## Folliculin-interacting protein 1 (FNIP1) in Homo sapiens [Q8TF40]

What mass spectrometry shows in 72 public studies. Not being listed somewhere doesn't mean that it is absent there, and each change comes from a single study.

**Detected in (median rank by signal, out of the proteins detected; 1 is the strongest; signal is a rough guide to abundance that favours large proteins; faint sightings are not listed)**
- OV81.2 cells [rank 1600 of 7200 (1 study)]
- urothelial cells [rank 2400 of 7500 (1 study)]
- urothelial cells (Homo sapiens with BK polyomavirus) [rank 2500 of 7500 (1 study)]
- renal proximal tubular epithelial cells (Homo sapiens with BK polyomavirus) [rank 2600 of 7500 (1 study)]
- renal proximal tubular epithelial cells [rank 2700 of 7500 (1 study)]
- IMR-90 cells [rank 3200 of 7500 (1 study)]
- mesenchymal stem cells [rank 2900 of 6300 (1 study)]
- neutrophils [rank 2000 of 2900 (1 study)]
- OV231 cells [rank 3300 of 7200 (1 study)]
- OPM-2 cells [rank 4100 of 8100 (1 study)]
- Hs 578T cells [rank 3400 of 5500 (1 study)]
- KBM-7 cells [rank 4100 of 7500 (1 study)]
- HFFF-TERT fibroblasts (Homo sapiens with Human betaherpesvirus 5) [rank 3900 of 7000 (2 studies, 3700 to 4100)]
- LP-1 cells [rank 4300 of 8100 (1 study)]
- U2OS cells [rank 4100 of 7400 (1 study)]
- OVCAR-3 cells [rank 4200 of 7300 (1 study)]
- HT-1080 cells [rank 4700 of 8900 (1 study)]
- HCT116 cells [rank 5300 of 11000 (1 study)]
- fibroblasts (Homo sapiens with human cytomegalovirus) [rank 4100 of 6600 (1 study)]
- HFFF-TERT fibroblasts (Homo sapiens with human cytomegalovirus) [rank 4400 of 7300 (1 study)]
- WM239A cells [rank 4400 of 7200 (1 study)]
- K562 cells [rank 4700 of 7900 (4 studies, 4500 to 5700)]
- MDA-MB-231 cells [rank 4400 of 6700 (2 studies, 3900 to 4900)]
- MIA PaCa-2 cells [rank 4600 of 7000 (1 study)]
- HMC3 cells [rank 5100 of 8200 (1 study)]
- MDA-MB-468 cells [rank 5900 of 11000 (1 study)]
- U937 cells [rank 4900 of 7300 (1 study)]
- A549 cells [rank 5300 of 8400 (2 studies, 4900 to 5800)]
- iPSC-derived neuronal cells [rank 5100 of 7600 (1 study)]
- LS180 cells [rank 6300 of 11000 (1 study)]
- iPSC-derived retinal pigment epithelium [rank 5300 of 7600 (1 study)]
- PSN1 cells [rank 5800 of 8900 (1 study)]
- SH-SY5Y cells [rank 6100 of 9400 (1 study)]
- 1321N1 cells [rank 6600 of 11000 (1 study)]
- MCF7 cells [rank 6000 of 8900 (1 study)]
- lymphoma cell lines [rank 6400 of 9100 (1 study)]
- Huh7 cells [rank 7200 of 11000 (1 study)]
- SK-MEL-28 cells [rank 7200 of 11000 (1 study)]

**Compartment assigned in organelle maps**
- cytosol [NCI-H2009 cells]
- cytosol, including cytoskeleton [U251 cells]

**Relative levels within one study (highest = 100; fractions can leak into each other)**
- BT-549 cells 100, LCC2 cells 81, MCF7 cells 77, HCC1187 cells 70, down to HCC70 cells 55
- CCRF-HSB-2 cells 100, COG-LL-332h cells 83, TALL-104 cells 81, HPB-ALL cells 79, down to PEER cells 39
- fractions of MDA-MB-231 cells: small extracellular vesicles 100, large extracellular vesicles 30, blebbisomes 24, motile vesicles 21

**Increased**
- MLN4924 (2 µM, 24 h) vs DMSO [human HEK293T cells]: 6.6× (n=3)
- MG132 (from 2 h after infection) vs no MG132, in vaccinia virus infection at 12 h [human HFFF-TERT fibroblasts]: 1.6× (n=3)
- day 2 vs day 0 of neuronal differentiation [H9 human embryonic stem cells differentiating into induced neurons by NGN2 induction]: 1.3× (n=2)
- day 8 vs day 0 of neuronal differentiation [H9 human embryonic stem cells differentiating into induced neurons by NGN2 induction]: 1.3× (n=2)
- day 10 vs day 0 of neuronal differentiation [H9 human embryonic stem cells differentiating into induced neurons by NGN2 induction]: 1.4× (n=2)
- day 12 vs day 0 of neuronal differentiation [H9 human embryonic stem cells differentiating into induced neurons by NGN2 induction]: 1.3× (n=2)
- day 17 of differentiation vs day 0 [human induced pluripotent stem cells differentiated into keratinocytes in culture]: quantified only in Day 17 (n=5)
- day 13 of differentiation vs day 0 iPSCs [human Ff-I01 iPSCs differentiated into hepatocyte-like cells in 2D culture]: 2.2× (n=3)
- day 21 of differentiation vs day 0 iPSCs [human Ff-I01 iPSCs differentiated into hepatocyte-like cells in 2D culture]: 5.3× (n=3)
- MYLIP knockdown vs non-targeting control [lysosomes isolated by Lyso-IP from human K562 CRISPRi cells (total lysosomal extract)]: 2.7× (n=3)
- ATP6V1E1 knockdown vs non-targeting control [lysosomes isolated by Lyso-IP from human K562 CRISPRi cells (total lysosomal extract)]: 1.6× (n=3)
- IFN-γ (48 h) vs no IFN-γ, both with PTP4A1 siRNA [human NCI-H1944 lung adenocarcinoma cells]: 1.3× (n=3)
- 3 nM carfilzomib (16 h) vs DMSO [human OPM2 multiple myeloma cells]: 1.8× (n=3)
- 12 h after enzymatic dissociation vs undissociated monolayer [human induced pluripotent stem cell-derived retinal pigment epithelium monolayers]: 1.4× (n=3)
- 48 h after enzymatic dissociation vs undissociated monolayer [human induced pluripotent stem cell-derived retinal pigment epithelium monolayers]: 1.4× (n=3)
- 10 µM TBBPS vs DMSO (4 days) [in vitro differentiated human SGBS adipocytes]: 1.8× (n=4)
- 8 days vs 0 min of differentiation [human pluripotent stem cells differentiating into cerebral organoids]: 1.4× (n=4)

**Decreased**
- EBV infection (4 days) vs uninfected [primary B cells isolated from human peripheral blood and cultured]: 1.6× (n=3)
- EBV infection (7 days) vs uninfected [primary B cells isolated from human peripheral blood and cultured]: 1.7× (n=3)
- EBV infection (14 days) vs uninfected [primary B cells isolated from human peripheral blood and cultured]: 1.7× (n=3)
- EBV infection (28 days) vs uninfected [primary B cells isolated from human peripheral blood and cultured]: 2× (n=3)
- SARS-CoV-2 infection (24 h) vs mock [human Calu-3 cells]: 1.5× (n=3)
- TM9SF2 knockdown vs non-targeting shRNA control [human H460 lung cancer cells]: 1.6× (n=3)
- CB039 (24 h) vs DMSO [human HCT-116 colon cancer cells]: 1.8× (n=4)
- ferric ammonium citrate vs vehicle [human HEK-293 cells]: 1.6× (n=3)
- narciclasine (24 h) vs DMSO [human HMC3 microglial cells]: 3.2× (n=3)
- chronic BRAF-inhibitor resistant vs parental, both DMSO-treated [human K029A melanoma cells]: 1.4× (n=3)
- compound T (48 h) vs DMSO [human LNCaP cells]: 2.5× (n=3)
- E14 (1 µM, 18 h) vs DMSO [human MM.1S multiple myeloma cells]: 2× (n=4)
- PRLX-93936 (500 nM, 6 h) vs DMSO [human PANC-1 pancreatic cancer cells]: 1.9× (n=2)
- PRLX-93936 (500 nM, 10 h) vs DMSO [human PANC-1 pancreatic cancer cells]: 3.1× (n=3)
- 5 uM brequinar (24 h) vs DMSO [human PaTu-8902 pancreatic cancer cells]: 1.6× (n=3)
- 500 nM brequinar (7 days) vs DMSO [human PaTu-8902 pancreatic cancer cells]: 1.5× (n=3)
- 5 uM brequinar (7 days) vs DMSO [human PaTu-8902 pancreatic cancer cells]: 1.4× (n=3)
- 500 nM brequinar (24 h) vs DMSO [human PaTu-8988T pancreatic cancer cells]: 1.5× (n=3)
- 5 uM brequinar (24 h) vs DMSO [human PaTu-8988T pancreatic cancer cells]: 3.3× (n=3)
- compound T (48 h) vs DMSO [human PC3 cells]: 2.1× (n=3)
- MVA infection (4 h) vs mock-infected (4 h) [PMA-differentiated human THP-1 macrophages]: 1.8× (n=2)
- MVA infection (12 h) vs mock-infected (12 h) [PMA-differentiated human THP-1 macrophages]: 1.8× (n=2)
- MVA infection with cytosine arabinoside (12 h) vs mock-infected (12 h) [PMA-differentiated human THP-1 macrophages]: 1.8× (n=2)
- heat-inactivated MVA (12 h) vs mock-infected (12 h) [PMA-differentiated human THP-1 macrophages]: 1.7× (n=2)

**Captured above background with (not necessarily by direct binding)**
- FNIP2 pull-down vs empty vector [affinity pull-downs from human HEK293 cells]: quantified only in FNIP2 bait (n=3)
- HA-GABARAP-L2 S87/88A pull-down vs HA-only control [anti-HA pull-downs from human HEK293T cells]: quantified only in S87/88A (n=3)
- GFP-GABARAP pull-down vs GFP-3xFLAG alone [anti-GFP pull-downs from human MCF-7 cells expressing doxycycline-induced GFP-tagged proteins]: quantified only in GABARAP (n=4)
- APEX2-LC3B pull-down vs APEX2 alone [streptavidin pull-downs from VPS37A knockout human U-2 OS cells expressing FLAG-APEX2, starved for 90 min]: 8.8× (n=3)

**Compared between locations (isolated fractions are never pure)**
- late vs early endosomes, infected without amphotericin B [Homo sapiens A549 cells]: 2.4× higher (n=3)
- immortalized HCMEC/D3 cells vs primary HBMVEC [Homo sapiens]: 1.9× higher (n=3)
- MoVes vs small EVs [extracellular vesicles from human MDA-MB-231 breast cancer cells]: 4.5× lower (n=3)

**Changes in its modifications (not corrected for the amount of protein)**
- S170 phosphorylation (Q8TF40): 10% serum (10 min) vs untreated [human ML-1 cells]: 190× higher (n=4)
- S174 phosphorylation (Q8TF40): 10% serum (10 min) vs untreated [human DLD-1 cells]: 9.8× lower (n=4)
- S220 phosphorylation (Q8TF40): vvDD-IL2 vaccinia virus infection vs mock [human PANC-1 pancreatic carcinoma cells]: 1.5× higher (n=4)
- S254 phosphorylation (Q8TF40): vvDD-IL2 vaccinia virus infection vs mock [human PANC-1 pancreatic carcinoma cells]: 1.3× higher (n=4)
- S261 phosphorylation (Q8TF40): 10% serum (10 min) vs untreated [human BT-474 cells]: 23× lower (n=4)
- S686 phosphorylation (Q8TF40): HBSS starvation (1 h) vs fed DMEM [human A549 cells]: 1.6× lower (n=6)
- S686 phosphorylation (Q8TF40): 30 min anti-IgM stimulation vs unstimulated, both with DMSO solvent [human BL-2 Burkitt lymphoma cells]: 1.4× higher (n=2)
- S686 phosphorylation (Q8TF40): 10% serum (10 min) vs untreated [human cardiac myocytes (HCM) in culture]: 1.7× higher (n=4)
- S686 phosphorylation (Q8TF40): 10% serum (10 min) vs untreated [human HaCaT cells]: 4.1× higher (n=4)
- S698 phosphorylation (A0A087WX11): DYRK1A(WT)-SFB overexpression vs parental [human RPE-1 retinal pigment epithelial cells]: 1.4× higher (n=4)
- S714 phosphorylation (Q8TF40): copanlisib plus subasumstat (24 h) vs vehicle control (24 h) [human pancreatic ductal adenocarcinoma cells]: 3.1× higher (n=3)
- S760 phosphorylation (Q8TF40): 10% serum (10 min) vs untreated [human cardiac myocytes (HCM) in culture]: 1.7× higher (n=4)
- S96 phosphorylation (Q8TF40): cisplatin for 24 h vs untreated, V5 control cells [human OVCAR5 ovarian cancer cells]: quantified only in V5 untreated (n=4)
- S96 phosphorylation (Q8TF40): copanlisib plus subasumstat (24 h) vs vehicle control (24 h) [human pancreatic ductal adenocarcinoma cells]: 1.8× higher (n=3)
- S99 phosphorylation (Q8TF40): copanlisib plus subasumstat (24 h) vs vehicle control (24 h) [human pancreatic ductal adenocarcinoma cells]: 2.3× higher (n=3)